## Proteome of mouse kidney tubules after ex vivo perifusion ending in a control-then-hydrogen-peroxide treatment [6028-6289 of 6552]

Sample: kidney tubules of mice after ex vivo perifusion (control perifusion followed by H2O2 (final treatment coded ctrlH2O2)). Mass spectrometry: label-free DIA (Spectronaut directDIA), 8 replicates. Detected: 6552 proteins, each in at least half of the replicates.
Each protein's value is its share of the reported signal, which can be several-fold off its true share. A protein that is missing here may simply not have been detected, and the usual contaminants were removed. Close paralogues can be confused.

Tex10  1.8 ppm
Rab38  1.8 ppm, seen in 4 of 8
Fzd1  1.8 ppm, seen in 5 of 8
Smyd3  1.8 ppm, seen in 7 of 8
Pten  1.8 ppm
Hsd17b7  1.8 ppm, seen in 6 of 8
Orai1  1.8 ppm, seen in 7 of 8
Mknk1  1.8 ppm, seen in 7 of 8
Dffa  1.8 ppm, seen in 7 of 8
Nedd1  1.8 ppm, seen in 7 of 8
Ttc4  1.8 ppm
Tgfbi  1.8 ppm, seen in 7 of 8
Sytl4  1.7 ppm, seen in 6 of 8
Strip1  1.7 ppm
Cic  1.7 ppm
Oxr1  1.7 ppm
Chmp5  1.7 ppm, seen in 4 of 8
Il6st  1.7 ppm
Sall2  1.7 ppm
Nadk  1.7 ppm, seen in 7 of 8
Katnal1  1.7 ppm, seen in 7 of 8
Iqce  1.7 ppm
Ift43  1.7 ppm, seen in 5 of 8
Ndfip1  1.7 ppm, seen in 5 of 8
Slc20a2  1.7 ppm
Arsg  1.7 ppm, seen in 6 of 8
Znf394  1.7 ppm, seen in 6 of 8
Arhgap21  1.7 ppm
Crebbp  1.7 ppm
Polg  1.7 ppm
Srcap  1.7 ppm, seen in 7 of 8
Akt1s1  1.7 ppm, seen in 6 of 8
Dapk3  1.7 ppm
Syde2  1.7 ppm, seen in 7 of 8
Bcl2l11  1.7 ppm
Naalad2  1.7 ppm, seen in 7 of 8
Amy1  1.7 ppm, seen in 6 of 8
Scrn1  1.7 ppm, seen in 7 of 8
Akap12  1.7 ppm
Kank4  1.7 ppm
Spats2l  1.7 ppm
Mre11  1.7 ppm, seen in 6 of 8
Nek4  1.7 ppm
Chd2  1.7 ppm
Pinx1  1.7 ppm
Mast2  1.7 ppm
Slc22a19  1.7 ppm, seen in 6 of 8
Asb6  1.7 ppm, seen in 6 of 8
Dip2b  1.7 ppm, seen in 7 of 8
Frem2  1.7 ppm, seen in 7 of 8
Adarb1  1.7 ppm, seen in 6 of 8
Esrrg  1.7 ppm, seen in 6 of 8
Polr3a  1.7 ppm, seen in 7 of 8
Tbce  1.6 ppm, seen in 5 of 8
Dnm3  1.6 ppm, seen in 7 of 8
Tsc1  1.6 ppm
Slx4  1.6 ppm
Pde3a  1.6 ppm
Rapgef6  1.6 ppm, seen in 7 of 8
Q8C5K5 Uncharacterized protein CXorf38 homolog  1.6 ppm, seen in 6 of 8
Fchsd2  1.6 ppm, seen in 5 of 8
Tssc4  1.6 ppm, seen in 4 of 8
Tep1  1.6 ppm, seen in 7 of 8
Nrip1  1.6 ppm, seen in 5 of 8
Smg1  1.6 ppm
Znf318  1.6 ppm, seen in 7 of 8
Mthfr  1.6 ppm, seen in 7 of 8
Sipa1l2  1.6 ppm, seen in 7 of 8
Gramd4  1.6 ppm
Smarcal1  1.6 ppm
Cluap1  1.6 ppm, seen in 6 of 8
Notch2  1.6 ppm
C9orf72  1.6 ppm, seen in 6 of 8
Cebpz  1.6 ppm
Tyw5  1.6 ppm, seen in 7 of 8
Vps41  1.6 ppm
Utp3  1.6 ppm, seen in 7 of 8
Plekha8  1.6 ppm, seen in 7 of 8
Abca2  1.6 ppm
Rsbn1l  1.6 ppm
Ifitm3  1.6 ppm
Pde2a  1.6 ppm
Mcc  1.6 ppm
Lrsam1  1.6 ppm, seen in 6 of 8
Shkbp1  1.6 ppm, seen in 5 of 8
Patz1  1.5 ppm, seen in 5 of 8
Trim26  1.5 ppm, seen in 5 of 8
Prkce  1.5 ppm, seen in 7 of 8
Slc23a2  1.5 ppm, seen in 7 of 8
Znf511  1.5 ppm, seen in 5 of 8
Col12a1  1.5 ppm, seen in 7 of 8
Dhx32  1.5 ppm, seen in 6 of 8
Rit1  1.5 ppm, seen in 6 of 8
Tmem41b  1.5 ppm
Cyct  1.5 ppm, seen in 5 of 8
Casp9  1.5 ppm, seen in 6 of 8
Ints14  1.5 ppm, seen in 7 of 8
Ddx24  1.5 ppm, seen in 7 of 8
Cyp2c23  1.5 ppm, seen in 7 of 8
Pcdh12  1.5 ppm
Q3TQI7 Splicing factor C9orf78 homolog  1.5 ppm
Trim5  1.5 ppm, seen in 7 of 8
Pcf11  1.5 ppm
Surf2  1.5 ppm, seen in 7 of 8
Fam241a  1.5 ppm
Aida  1.5 ppm, seen in 7 of 8
Fermt3  1.5 ppm, seen in 4 of 8
Abca9  1.5 ppm, seen in 5 of 8
Jmjd7  1.5 ppm, seen in 7 of 8
Zbtb1  1.5 ppm, seen in 7 of 8
Wdr6  1.5 ppm, seen in 7 of 8
Arb2a  1.5 ppm, seen in 6 of 8
Arnt  1.5 ppm
Jak2  1.5 ppm, seen in 5 of 8
Zfyve26  1.5 ppm
Capn5  1.5 ppm, seen in 7 of 8
Nkap  1.5 ppm, seen in 7 of 8
Tmem242  1.5 ppm
Cttnbp2nl  1.5 ppm, seen in 7 of 8
Mrgbp  1.5 ppm, seen in 7 of 8
Bptf  1.5 ppm, seen in 7 of 8
Cnot7  1.5 ppm, seen in 7 of 8
Aff4  1.5 ppm
Pik3ca  1.5 ppm
Setd2  1.5 ppm, seen in 7 of 8
Rybp  1.5 ppm
Rnf2  1.5 ppm
Spata13  1.5 ppm, seen in 7 of 8
Rfc1  1.5 ppm, seen in 4 of 8
Znf24  1.5 ppm, seen in 5 of 8
Camsap2  1.4 ppm
Poglut2  1.4 ppm, seen in 6 of 8
Polr2m  1.4 ppm, seen in 7 of 8
Abca7  1.4 ppm
Myo9b  1.4 ppm
Tmem129  1.4 ppm, seen in 7 of 8
Snip1  1.4 ppm
Ntpcr  1.4 ppm, seen in 7 of 8
Peds1  1.4 ppm, seen in 5 of 8
Ipcef1  1.4 ppm, seen in 4 of 8
Utp20  1.4 ppm, seen in 7 of 8
Rin3  1.4 ppm
Plekhm2  1.4 ppm
Magi3  1.4 ppm, seen in 6 of 8
Septin10  1.4 ppm, seen in 6 of 8
Cnot4  1.4 ppm
Taf1  1.4 ppm, seen in 7 of 8
Trmt6  1.4 ppm, seen in 7 of 8
Gab1  1.4 ppm
Mkrn2  1.4 ppm, seen in 5 of 8
Zg16  1.4 ppm, seen in 6 of 8
Abcc5  1.4 ppm, seen in 6 of 8
Dab2ip  1.4 ppm
Mlx  1.4 ppm
Map3k11  1.4 ppm, seen in 5 of 8
Asap1  1.4 ppm
Foxo1  1.4 ppm, seen in 7 of 8
Ppip5k1  1.3 ppm
Mrtfb  1.3 ppm, seen in 4 of 8
Ddx51  1.3 ppm
Chd8  1.3 ppm, seen in 7 of 8
Med12  1.3 ppm, seen in 6 of 8
Cdh13  1.3 ppm, seen in 4 of 8
Brd7  1.3 ppm
Slc4a7  1.3 ppm, seen in 6 of 8
Mcf2l  1.3 ppm, seen in 7 of 8
Ttf2  1.3 ppm, seen in 6 of 8
Amot  1.3 ppm, seen in 7 of 8
Tceal3  1.3 ppm, seen in 6 of 8
Zfp292  1.3 ppm, seen in 5 of 8
Irs1  1.3 ppm
Tbc1d4  1.3 ppm
Sos1  1.3 ppm, seen in 5 of 8
Clcn2  1.3 ppm, seen in 7 of 8
Pnisr  1.3 ppm, seen in 6 of 8
Cdk12  1.3 ppm
Dhx16  1.3 ppm
Smarcad1  1.3 ppm, seen in 6 of 8
Cox17  1.3 ppm
Pja2  1.3 ppm, seen in 6 of 8
Lztr1  1.3 ppm, seen in 6 of 8
Ints8  1.3 ppm, seen in 7 of 8
Tmod1  1.3 ppm, seen in 5 of 8
C2cd5  1.3 ppm
Rwdd2b  1.3 ppm, seen in 7 of 8
Ammecr1l  1.3 ppm, seen in 7 of 8
Fam83g  1.3 ppm, seen in 7 of 8
Mkln1  1.3 ppm, seen in 7 of 8
Abca5  1.3 ppm, seen in 6 of 8
Cct6b  1.3 ppm
Cspp1  1.3 ppm, seen in 7 of 8
Dennd1b  1.3 ppm, seen in 6 of 8
Stx17  1.3 ppm, seen in 5 of 8
Wfdc2  1.3 ppm
Dsg2  1.3 ppm
Inpp4a  1.3 ppm, seen in 5 of 8
Ap1g2  1.3 ppm, seen in 4 of 8
Cttnbp2  1.3 ppm
Itpkb  1.3 ppm
Eaf1  1.3 ppm, seen in 6 of 8
Znf330  1.2 ppm
Carm1  1.2 ppm, seen in 6 of 8
Mdc1  1.2 ppm
B3GNT2  1.2 ppm
Trpv5  1.2 ppm, seen in 7 of 8
Mak16  1.2 ppm, seen in 4 of 8
Stau2  1.2 ppm, seen in 7 of 8
Mib2  1.2 ppm, seen in 7 of 8
Pja1  1.2 ppm, seen in 7 of 8
Ric1  1.2 ppm, seen in 7 of 8
Ttc8  1.2 ppm, seen in 7 of 8
Kcnq1  1.2 ppm, seen in 7 of 8
Ntn4  1.2 ppm, seen in 5 of 8
Sfswap  1.2 ppm, seen in 7 of 8
Wwtr1  1.2 ppm, seen in 7 of 8
Atg4a  1.2 ppm, seen in 4 of 8
Rfc3  1.2 ppm, seen in 6 of 8
Ddhd2  1.2 ppm, seen in 6 of 8
Irf6  1.2 ppm, seen in 6 of 8
Smg7  1.2 ppm, seen in 6 of 8
Ift81  1.2 ppm, seen in 4 of 8
Abhd2  1.2 ppm, seen in 4 of 8
Riox1  1.2 ppm, seen in 6 of 8
Cinp  1.2 ppm
Prdm2  1.2 ppm, seen in 7 of 8
Prepl  1.2 ppm, seen in 6 of 8
Thada  1.2 ppm, seen in 6 of 8
Rapgef2  1.2 ppm, seen in 6 of 8
Irak4  1.2 ppm, seen in 7 of 8
Znf280c  1.2 ppm
Wdr47  1.2 ppm, seen in 7 of 8
Rb1  1.1 ppm, seen in 5 of 8
Raph1  1.1 ppm, seen in 7 of 8
Spice1  1.1 ppm, seen in 6 of 8
Dcaf1  1.1 ppm, seen in 6 of 8
Lyst  1.1 ppm
Slc39a11  1.1 ppm, seen in 7 of 8
Ahsg  1.1 ppm, seen in 4 of 8
Gba1  1.1 ppm, seen in 6 of 8
Snx14  1.1 ppm, seen in 6 of 8
Dnah9  1.1 ppm, seen in 4 of 8
Unk  1.1 ppm, seen in 4 of 8
Castor2  1.1 ppm, seen in 6 of 8
Tlcd4  1.1 ppm, seen in 6 of 8
Amotl2  1.1 ppm
Arhgef15  1.1 ppm, seen in 7 of 8
Ints6  1.1 ppm, seen in 4 of 8
Nol11  1.1 ppm, seen in 6 of 8
Hemk1  1.1 ppm, seen in 6 of 8
Prr3  1.1 ppm, seen in 7 of 8
Dap  1.1 ppm, seen in 6 of 8
Dop1b  1.1 ppm, seen in 7 of 8
Dcaf7  1.1 ppm, seen in 5 of 8
Plcb4  1.1 ppm, seen in 7 of 8
Bms1  1.1 ppm, seen in 7 of 8
Znhit2  1.1 ppm, seen in 5 of 8
Ciz1  1.1 ppm
Ep400  1.1 ppm, seen in 7 of 8
Eps8l1  1.1 ppm, seen in 7 of 8
Tti1  1.1 ppm, seen in 4 of 8
Wdr35  1.1 ppm, seen in 7 of 8
Clcn6  1.1 ppm, seen in 6 of 8